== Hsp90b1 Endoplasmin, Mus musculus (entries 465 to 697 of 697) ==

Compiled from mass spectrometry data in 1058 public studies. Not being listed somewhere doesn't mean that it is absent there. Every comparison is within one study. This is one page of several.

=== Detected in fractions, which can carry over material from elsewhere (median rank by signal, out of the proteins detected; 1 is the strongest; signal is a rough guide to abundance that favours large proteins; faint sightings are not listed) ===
- TKE2 cells, extracellular vesicles | #93 of 1200 (1 study)
- Tm1 cells, culture medium | #85 of 940 (1 study)
- embryonic fibroblasts, culture medium | #130 of 2300 (2 studies, 120 to 150)
- astrocytes, culture medium | #160 of 3400 (1 study)
- RAW264.7 cells, phagosomes | #150 of 2800 (1 study)
- cortical neuron soma, soma | #220 of 5800 (1 study)
- splenic dendritic cells, plasma membrane | #110 of 1400 (1 study)
- cerebellar neurons, axons | #97 of 1100 (1 study)
- MIN6 cells, culture medium | #100 of 1100 (1 study)
- brain endothelial cells, culture medium | #140 of 2000 (1 study)
- inferior colliculus, synaptosome-enriched P2 fraction | #220 of 4700 (1 study)
- Renca cells, extracellular vesicles | #92 of 840 (1 study)
- gastrocnemius muscle, soluble fraction | #210 of 4300 (1 study)
- cultured cancer cell lines, extracellular vesicles | #120 of 1400 (1 study)
- liver, nuclear extract | #260 of 6500 (1 study)
- dermal microvascular endothelial cells, extracellular vesicles | #190 of 3300 (1 study)
- Melan-a cells, culture medium | #96 of 850 (1 study)
- COPI vesicles | #79 of 560 (1 study)
- urinary bladder, integral membranes | #140 of 1800 (1 study)
- dental epithelium, nucleus | #150 of 2000 (1 study)
- bone marrow-derived macrophages, culture medium | #120 of 1200 (1 study)
- liver, membranes | #200 of 3500 (1 study)
- 4T1 cells, extracellular vesicles | #120 of 1100 (1 study)
- M1 myeloid leukemia cells, cell surface | #100 of 800 (1 study)
- Melan-A cells, extracellular vesicles | #100 of 830 (1 study)
- gonadal white adipocytes, culture medium | #300 of 6900 (1 study)
- cerebral cortex, synaptoneurosomes | #270 of 5500 (2 studies, 240 to 290)
- B16-F10 cells, extracellular vesicles | #140 of 1400 (2 studies, 140 to 150)
- heart, membranes | #240 of 3800 (2 studies, 200 to 280)
- hippocampus, FACS-sorted mossy fiber synaptosomes | #190 of 2400 (1 study)
- hippocampus, P2 membrane fraction | #210 of 2900 (1 study)
- pancreatic cancer cells, cell surface | #97 of 590 (1 study)
- pancreatic ductal adenocarcinoma cells, integrin adhesion complexes | #83 of 420 (1 study)
- Engelbreth-Holm-Swarm sarcoma, extracellular matrix | #160 of 1600 (1 study)
- pancreatic cancer cells, culture medium | #210 of 2800 (1 study)
- spleen, integral membranes | #200 of 2200 (1 study)
- striatum, crude synaptosomes | #120 of 830 (1 study)
- bone marrow neutrophils, neutrophil extracellular traps | #290 of 4600 (1 study)
- blood plasma, extracellular vesicles | #150 of 1200 (2 studies, 140 to 160)
- skeletal muscle, cytosol | #170 of 1500 (1 study)
- kidney tubular epithelial cells, mitochondria | #160 of 1400 (1 study)
- cortical neurons, axons | #150 of 1100 (1 study)
- triceps brachii muscle, soluble fraction | #120 of 720 (1 study)
- tail tendon, high salt/SDS extract | #160 of 1100 (1 study)
- small intestine, extracellular vesicles | #140 of 900 (1 study)
- pancreas, extracellular matrix-enriched fraction | #170 of 1200 (1 study)
- heart, integral membranes | #160 of 1100 (1 study)
- T-cell blasts, T-cell immunological synaptosomes | #280 of 3300 (1 study)
- cortical neurons, membranes | #220 of 1900 (1 study)
- prefrontal cortex, synaptic membranes | #280 of 3100 (1 study)
- primary neurons, culture medium | #110 of 470 (1 study)
- bone marrow-derived macrophages, extracellular vesicles | #150 of 830 (1 study)
- skeletal muscle, soluble fraction | #300 of 3100 (1 study)
- 67NR cells, extracellular vesicles | #120 of 510 (1 study)
- pluripotent stem cells, chromatin | #430 of 5600 (1 study)
- C2C12 myotubes, culture medium | #200 of 1200 (1 study)
- kidney, nuclear extract | #490 of 7200 (1 study)
- striatum, synaptosomes | #380 of 4300 (2 studies, 190 to 570)
- cerebral cortex, synaptic fraction | #240 of 1700 (1 study)
- hippocampus, synaptic membranes | #320 of 2900 (1 study)
- MIN6 cells, extracellular vesicles | #190 of 1100 (1 study)
- brown adipose tissue, mitochondria | #220 of 1300 (4 studies, 93 to 360)
- cerebellum, synaptic membranes | #330 of 3000 (1 study)
- macrophages, ribosomes | #230 of 1400 (1 study)
- pancreatic cancer cell lines, culture medium | #150 of 650 (1 study)
- bone marrow, cytoplasm | #520 of 7300 (1 study)
- B16-F1 cells, extracellular vesicles | #230 of 1500 (1 study)
- K7M2 cells, extracellular vesicles | #160 of 700 (1 study)
- brain, synaptoneurosomes | #400 of 4300 (1 study)
- prostate dorsolateral lobe, extracellular matrix | #220 of 1200 (1 study)
- synaptosomes | #300 of 2300 (2 studies, 280 to 330)
- reprogrammed hepatocytes, culture medium | #270 of 1700 (1 study)
- embryonic stem cells, mitotic chromosomes | #370 of 3100 (1 study)
- striatum, extracellular vesicles | #190 of 790 (1 study)
- forebrain, integral membranes | #300 of 1900 (1 study)
- spinal cord, insoluble fraction | #420 of 3800 (1 study)
- early differentiated embryonic stem cells, chromatin | #440 of 4200 (1 study)
- brain, mitochondria | #340 of 2400 (3 studies, 240 to 400)
- epiblast stem cells, chromatin | #440 of 4000 (1 study)
- MC38 cells, culture medium | #300 of 1800 (1 study)
- cerebral cortex, synaptic membranes | #240 of 1100 (1 study)
- brain, synaptosomes | #300 of 1800 (1 study)
- brain and spinal cord, myelin | #470 of 4400 (1 study)
- striatum synaptosomes, synaptosomes | #360 of 2500 (1 study)
- cytotoxic T cells, extracellular vesicles | #290 of 1500 (1 study)
- intestine, integral membranes | #330 of 1900 (1 study)
- B16-F1R2 cells, extracellular vesicles | #310 of 1500 (1 study)
- heart, mitochondria | #310 of 1300 (7 studies, 210 to 520)
- kidney, mitochondria | #340 of 1600 (1 study)
- C2C12 cells, nucleus | #660 of 5800 (1 study)
- embryonic stem cells, nuclear extract | #490 of 3200 (2 studies, 310 to 680)
- heart, decellularized extracellular matrix | #450 of 2600 (1 study)
- embryonic stem cells, chromatin | #600 of 4200 (3 studies, 480 to 830)
- hepatocytes, culture medium | #350 of 1200 (1 study)
- embryonic fibroblasts, chromatin gradient fraction 4 | #470 of 1900 (1 study)
- striatum, synaptic membranes | #620 of 2700 (2 studies, 620 to 630)
- embryonic stem cells, nucleus | #900 of 4200 (3 studies, 92 to 1300)
- cortical neuron neurites, neurites | #1100 of 4500 (1 study)

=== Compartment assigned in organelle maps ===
- endoplasmic reticulum and golgi apparatus | E14TG2a cells
- endoplasmic reticulum | cortical neurons

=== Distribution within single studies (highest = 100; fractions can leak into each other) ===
- 1-cell embryo 100, metaphase II oocytes 96, 2-cell embryo 93, 4-cell embryo 83, down to morula 30
- liver 100, spleen 89, kidney 58, lung 55, down to heart 40
- liver 100, kidney 40, brain 27
- lung 100, kidney 72, spleen 46, thymus 23
- 4-cell embryo 100, late 1-cell embryo 96, late 2-cell embryo 92, MII oocytes 86, down to blastocyst 21
- liver nucleus 100, brain nucleus 75, brain pericentric heterochromatin 1, liver pericentric heterochromatin 1
- tendon 100, muscle-tendon junction 36, skeletal muscle 24
- liver 100, kidney 39, brain 26
- liver 100, large intestine 48, spleen 45, stomach 45, down to skeletal muscle 15
- dorsal root ganglion 100, sciatic nerve 65, paw skin 56, dorsal spinal cord 35
- retina 100, cone photoreceptors 60, rod photoreceptors 33
- fractions of 4T1 cells: motile vesicles 100, blebbisomes 23, 2800 g pellet 19, large extracellular vesicles 10, down to small extracellular vesicles 3

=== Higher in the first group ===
- aorta segments of adult male Apoe-/- mice; angiotensin II infusion vs saline: 1.7x (n=48)
- primary B cells from mouse lymph nodes, activated in culture; LPS + IL-4 stimulation vs naive: 2.1x (n=3)
- primary B cells from mouse lymph nodes; activated vs naive: 2.5x (n=3)
- CD19+ B cells sorted from lymph nodes of adult C57BL/6 mice; LPS and IL-4 (24 h) vs naive: 2.4x (n=3)
- B cells purified from lymph nodes of adult C57BL/6 mice; anti-CD40 (40 h) vs naive: 1.6x (n=3)
- B cells purified from lymph nodes of adult C57BL/6 mice; anti-CD40 + IL-4 (40 h) vs naive: 2.4x (n=3)
- B cells purified from lymph nodes of adult C57BL/6 mice; anti-IgM (40 h) vs naive: 2.4x (n=3)
- B cells purified from lymph nodes of adult C57BL/6 mice; anti-IgM + anti-CD40 (40 h) vs naive: 2.3x (n=3); this study has 2 more such comparisons
- blood plasma of C57BL/6 (Black) mice; 12 days after Trypanosoma brucei brucei infection vs before infection, in control Black mice: 1.9x (n=3)
- blood plasma of haptoglobin-knockout mice; 12 days after Trypanosoma brucei brucei infection vs before infection, in haptoglobin-knockout mice: 2x (n=3)
- flow-sorted bone marrow neutrophils of adult mice; Candida albicans infection (5 days) vs PBS injection: 1.8x (n=3)
- conditioned serum-free medium of differentiated C2C12 myotubes; AICAR (0.5 mM, 6 h) vs untreated: 1.6x (n=5)
- carotid artery and aortic vessel segments of ApoE-/- C57BL/6J mice on a high-fat diet after tandem stenosis surgery; unstable plaque vs healthy plaque-free artery: 1.6x (n=8)
- naive CD4 T cells sorted from lymph nodes of mice; 24 h anti-CD3/CD28 activation vs resting, wild type: 2.1x (n=3)
- primary CD4+ T cells from mice transduced with an empty vector; CD3/CD28 activation for 48 h vs non-stimulated, empty vector: 1.6x (n=4)
- CD8+ T cells from wild-type mice; CD3/CD28 stimulation for 48 h vs not stimulated, Foxk1 knockout: 1.6x (n=4)
- cochleae of male BALB/c mice vs cochleae of adult male BALB/c mice; neonatal vs normal-hearing adult: 1.9x (n=3)
- EpCAM+ colonic epithelial cells sorted from distal colon of C57BL/6 mice; wild-type C. rodentium-attached cells (6 dpi) vs uninfected: 1.7x (n=3)
- EpCAM+ colonic epithelial cells sorted from distal colon of C57BL/6 mice; CRM12 C. rodentium-attached cells (6 dpi) vs uninfected: 1.7x (n=3)
- corpus callosum of mice; lysolecithin lesion at 7 dpi vs no injection: 1.6x (n=4)
- corpus callosum of mice; lysolecithin lesion at 14 dpi vs no injection: 1.6x (n=5)
- mouse embryonic fibroblasts and early iPSC colonies during reprogramming with Yamanaka factors; CYLD-deficient vs wild-type, day 3 of reprogramming: 1.7x (n=3)
- mouse embryonic fibroblasts and early iPSC colonies during reprogramming with Yamanaka factors; CYLD-deficient vs wild-type, day 4 of reprogramming: 1.6x (n=3)
- conditioned Opti-MEM medium (secretome) of doxycycline-induced Cas9 mouse embryonic fibroblasts; Dmxl1 and Dmxl2 double knockout vs control sgRNA: 1.7x (n=5)
- epididymal visceral white adipose tissue of mice; 8 weeks high-fat diet vs 8 weeks regular chow: 2x (n=5)
- epididymal visceral white adipose tissue of mice; 4 weeks high-fat diet then 4 weeks chow vs 8 weeks regular chow: 1.8x (n=5)
- heart tissue of mice; heterozygous Chchd10 mutant knock-in vs wild type: 1.5x (n=4)
- culture medium of mini-gut organoids grown from mouse Lgr5+ intestinal stem cells; differentiated enterocyte-like state (Wnt inhibition with IWP-2) vs crypt-like state (Wnt stimulation with CHIR99021): 1.9x (n=2)
- kidney of adult mice; unilateral ureteral obstruction vs sham operation: 1.6x (n=5)
- Slc33a1 knockout KPK mouse lung cancer cells; Slc33a1 knockout with empty vector vs Slc33a1 cDNA add-back: 1.6x (n=3)
- mitochondria isolated from liver of adult C3H/HeJ mice; DEN-induced tumor vs saline-treated liver: 2.9x (n=8)
- mitochondria isolated from liver of adult C3H/HeJ mice; DEN-induced tumor vs nontumor tissue of DEN-treated mice: 2.4x (n=9)
- liver of C57BL/6N-background mice; Apc/Smad4 intestinal cancer cachexia vs wild-type littermates, males: 1.6x (n=2)
- liver of BALB/c nude mice; SEKI melanoma xenograft cachexia vs tumour-free controls, females: 1.4x (n=2)
- peptidisc membrane protein library from liver of mice; high-fat diet with ethanol in drinking water vs untreated: 2x (n=3)
- cultured primary mouse mast cells; IL-4 and IL-33 vs untreated: 1.6x (n=4)
- cultured primary mouse mast cells; IgE, IL-4 and IL-33 vs untreated: 1.8x (n=4)
- matrix vesicles isolated from extracellular matrix of MC3T3-E1 mouse osteoblast cultures; day 21 vs day 7 of osteogenic differentiation: 1.9x (n=3)
- naive CD4+ T cells purified from spleens of mice; 24 h activation with anti-CD3/CD28 vs resting, young mice: 2.7x (n=3)
- oocytes isolated from mouse ovaries; postnatal day 5 vs day 2: 3.6x (n=6)
- islets of Langerhans from young adult mice; beta-cell Atg7 knockout vs littermate control: 1.9x (n=3)
- right ventricle of mice; Pkp2 conditional knockout vs control: 1.7x (n=5)
- soleus muscle of adult male C57BL/6J mice; hypergravity (3 g) vs normal gravity (1 g): 1.5x (n=5)
- sorted male germ cells from mouse testis; zygotene vs leptotene spermatocytes: 1.7x (n=3)
- flow-sorted splenic CD4+ T cells from Plasmodium chabaudi-infected mice at day 6 of infection; activated (CD11a-positive) vs control (CD11a-negative) CD4+ T cells, in wild-type mice: 2.5x (n=3)
- flow-sorted splenic CD4+ T cells from Plasmodium chabaudi-infected mice at day 6 of infection; activated (CD11a-positive) vs control (CD11a-negative) CD4+ T cells, in P2rx7 knockout mice: 3.2x (n=3)
- synaptic membrane fraction from striatum of mice; glutamatergic neuron-specific Fbxo7 knockout vs wild type: 1.8x (n=3)
- superior mesenteric artery of 14-week-old mice; smooth muscle-specific LRP1 knockout vs wild type: 1.9x (n=4)

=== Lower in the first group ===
- mouse oocytes and preimplantation embryos; 8-cell embryo vs 4-cell embryo: 1.9x (n=3)
- secreted proteins in concentrated culture supernatant of mouse 9091 pancreatic cancer cells; trametinib plus nintedanib (3 days) vs untreated: 2x (n=3)
- amniotic fluid of mouse fetuses; day 17 vs day 11: 3.1x (n=3)
- primary B cells from mouse lymph nodes; MYCi361 vs untreated, both activated: 1.6x (n=3)
- blastocysts from C57BL/6J female x PWK/PhJ male mice, cultured in vitro from 8-cell embryos vs full-grown oocytes of C57BL/6J female mice; blastocyst vs full-grown oocyte: 5.2x (n=2)
- single pre-implantation mouse embryos; FOXO inhibitor vs none, both with L-carnitine under mTOR inhibitor for 5 days: 1.8x (n=5)
- blood plasma of mice; Stab2 knockout vs wild type: 1.8x (n=5)
- membrane fraction of bone marrow cells from INR leukemic mice co-cultured with bone marrow endothelial cells; Compound 27 Elovl1 inhibitor (7 days) vs vehicle: 1.8x (n=3)
- bone marrow-derived macrophages from C57BL/6 mice differentiated in culture with M-CSF; PGN4.9 nanoadjuvant vs no nanoadjuvant, in IL-4-polarised macrophages: 1.5x (n=3)
- mouse embryonic fibroblasts and early iPSC colonies during reprogramming with Yamanaka factors; day 3 vs day 0 of reprogramming, wild-type: 1.8x (n=3)
- mouse embryonic fibroblasts and early iPSC colonies during reprogramming with Yamanaka factors; day 3 vs day 0 of reprogramming, CYLD-deficient: 1.5x (n=3)
- Hoxb8-immortalized myeloid progenitors from C57BL/6 mice differentiated into macrophages in culture; CCDC134 knockout vs control sgRen: 3.9x (n=4)
- whole lenses of postnatal day 30 C57BL/6J mice vs whole lenses of postnatal day 1 C57BL/6J mice; postnatal day 30 vs postnatal day 1, wild type: 2x (n=3)
- liver of mice; liver-specific Lonp1 knockout vs wild type: 1.8x (n=3)
- quiescent primary lung fibroblasts from mice, grown to confluence in culture; 450 mOsm/l medium vs 350 mOsm/l control, both at 37 °C: 2x (n=2)
- quiescent primary lung fibroblasts from mice, grown to confluence in culture; 32 °C vs 37 °C, both in 350 mOsm/l medium: 2.6x (n=2)
- oocyte-like cells (mini-oocytes) induced in culture from mouse embryonic stem cells vs fully grown oocytes collected from ovaries of mice; 4F mini-oocytes (day 21) vs in vivo fully grown oocytes: 1.9x (n=3)
- oocyte-like cells (mini-oocytes) induced in culture from mouse embryonic stem cells vs fully grown oocytes collected from ovaries of mice; 8F mini-oocytes (day 21) vs in vivo fully grown oocytes: 2.1x (n=3)
- mouse oocytes and pre-implantation embryos, zona pellucida removed; morula vs 8-cell embryo: 2.1x (n=2)
- microvesicles isolated from culture medium of mouse RAW 264.7 macrophages; Mycobacterium abscessus infection vs uninfected: 1.6x (n=3)
- striatum of mice; R6/2 vs non-carrier, both with astrocyte-targeted ZFP: 1.6x (n=3)

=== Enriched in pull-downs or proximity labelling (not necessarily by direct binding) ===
- Strep-Tactin pull-downs from long-term expanded primary CD4+ T cells of C57BL/6 mice; CD6-Strep-tag pull-down vs untagged wild-type control, both treated 300 s with pervanadate: 3x (n=9)
- Strep-Tactin pull-downs from primary CD4+ T cells of mice; CD2-OST pull-down vs untagged wild-type control, non-stimulated: 3.5x (n=3)
- immunoprecipitates from E11.5 mouse embryos; IFT140 pull-down vs GFP control pull-down, in wild-type embryos: 89x (n=6)
- immunoprecipitates from E11.5 mouse embryos; IFT140 pull-down vs GFP control pull-down, in Wdr35 knockout embryos: 64x (n=6)
- streptavidin pull-downs of BirA*-fusion proximity labeling in mouse embryonic fibroblasts (MEFs); BirA*-Roquin-1 pull-down vs BirA* alone: 6.2x (n=4)
- anti-FLAG pull-downs from mouse embryonic fibroblasts; HDAC1-FLAG pull-down vs control pull-down: 2.9x (n=4)
- TurboID streptavidin pull-downs from mouse embryonic fibroblast cells; TurboID pull-down vs general negative control: 2.3x (n=5)
- streptavidin pull-downs from mouse embryonic stem cells stably expressing BirA* fusion proteins; BirA*-LSD1 pull-down vs BirA*-NLS, before retinoic acid: 2.1x (n=4)
- anti-HDAC6 pull-downs from mouse fibroblast cells; HDAC6 pull-down in wild-type vs HDAC6 knockout cells, both treated with cytochalasin D: 8.1x (n=3)
- anti-GFP pull-downs from mouse fibroblasts expressing EGFP-tagged bait; EGFP-Fis1 pull-down vs EGFP-OMP25 pull-down: 3.2x (n=3)
- streptavidin pull-downs from mouse MuTuDC dendritic cells expressing TurboID-IRAP; biotin added vs no biotin, after yeast cell uptake: 15x (n=4)
- streptavidin pull-downs from mouse N2a cells stably expressing myc-APEX2-CCNF; APEX2-CCNF biotinylation with biotin-phenol vs without biotin-phenol: 2.8x (n=3)
- pull-downs with biotinylated peptides from sciatic nerve axoplasm of mice; R3 peptide pull-down vs A3 control peptide pull-down: 3.4x (n=3)
- pull-downs with biotinylated peptides from sciatic nerve axoplasm of mice; R4 peptide pull-down vs N4 control peptide pull-down: 5.7x (n=3)
- sciatic nerve axoplasm of mice, pulled down with biotinylated RNA; B2 SINE 5' fragment RNA pull-down vs biotin-only pull-down: 2.8x (n=3)
- sciatic nerve axoplasm of mice, pulled down with biotinylated RNA; B2 SINE 3' fragment RNA pull-down vs biotin-only pull-down: 2.6x (n=3)

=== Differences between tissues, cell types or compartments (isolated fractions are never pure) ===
- Mus musculus 4T1 cells; big EVs vs small EVs: 14x higher (n=3)
- extracellular vesicles from mouse 4T1 breast cancer cells; MoVes vs small EVs: 43x higher (n=3)
- extracellular vesicles from mouse 4T1 breast cancer cells; MoVes vs large EVs: 8.7x higher (n=3)
- Mus musculus brain; pericentric heterochromatin vs whole nuclei, brain: 47x lower (n=3)
- Mus musculus; brain capillary fraction vs whole brain lysate: 1.7x higher (n=4)
- Mus musculus; isolated brain endothelial cells vs full brain tissue: 3.6x higher (n=4)
- Mus musculus; dorsal spinal cord vs dorsal root ganglia: 2.8x lower (n=6)
- Mus musculus ribosomes; kidney vs liver: 3.4x lower (n=4)
- Mus musculus; kidney vs brain: 1.5x higher (n=2)
- Mus musculus nuclear extract; kidney vs liver, ZT4: 2x lower (n=3)
- Mus musculus nuclear extract; kidney vs liver, ZT10: 1.9x lower (n=3)
- Mus musculus; liver vs kidney: 1.7x higher (n=4)
- Mus musculus; liver vs brain: 3.7x higher (n=2)
- Mus musculus liver; pericentric heterochromatin vs whole nuclei, liver: 160x lower (n=3)
- Mus musculus; liver vs brain: 3.8x higher (n=2)
- Mus musculus membranes; lung vs liver: 2.3x lower (n=3)
- Mus musculus nuclear extract; lung vs liver, ZT7: 2.4x higher (n=3)
- Mus musculus; pDC vs cDC2: 2x higher (n=4)
- heart tissue of mice; right atrium vs right ventricle: 1.6x higher (n=3)
- Mus musculus; epithelial cell-enriched fraction vs whole jejunum tissue: 1.8x higher (n=9)
- Mus musculus T-cell blasts; TIS vs parental cell lysate: 2.1x lower (n=3)
- Mus musculus T-cell blasts; exosomes vs parental cell lysate: 1.7x higher (n=3)
- Mus musculus T-cell blasts; exosomes vs parental cell lysate: 2x lower (n=3)
- soleus muscle of mice, dissected into parts; tendon vs central muscle: 4x higher (n=4)
- soleus muscle of mice, dissected into parts; tendon vs muscle-tendon junction: 2.7x higher (n=4)
- Mus musculus; thymus vs spleen: 2.1x lower (n=3)

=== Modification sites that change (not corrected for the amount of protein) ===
- S169 phosphorylation (P08113): quiescent primary lung fibroblasts from mice, grown to confluence in culture; 32 °C vs 37 °C, both in 350 mOsm/l medium: 2x lower (n=2)
- S172 phosphorylation (P08113): quiescent primary lung fibroblasts from mice, grown to confluence in culture; 32 °C vs 37 °C, both in 350 mOsm/l medium: 2x lower (n=2)
- S306 phosphorylation (P08113): mouse Ba/F3 pro-B cells expressing JAK2; JAK2 V617F vs wild-type JAK2, both untreated: 1.9x higher (n=4)
- S306 phosphorylation (P08113): mouse Ba/F3 pro-B cells expressing JAK2 V617F; Ybx1 shRNA knockdown vs non-targeting shRNA: 2x lower (n=4)
- S306 phosphorylation (P08113): hippocampus of adult male C57BL/6N mice; pilocarpine-induced status epilepticus vs mock treatment, both 24 h after, diazepam given to both: 3.2x higher (n=4)
- S306 phosphorylation (P08113): quiescent primary lung fibroblasts from mice, grown to confluence in culture; 450 mOsm/l medium vs 350 mOsm/l control, both at 37 °C: 2.5x lower (n=2)
- S306 phosphorylation (P08113): quiescent primary lung fibroblasts from mice, grown to confluence in culture; 32 °C vs 37 °C, both in 350 mOsm/l medium: 2x lower (n=2)
- S64 phosphorylation (P08113): mouse embryonic fibroblast lysate immobilized on beads, on-bead in vitro kinase assay; wild-type ULK1 vs kinase-dead ULK1: 57x higher (n=3)
- T44 phosphorylation (P08113): quiescent primary lung fibroblasts from mice, grown to confluence in culture; 32 °C vs 37 °C, both in 350 mOsm/l medium: 1.6x lower (n=2)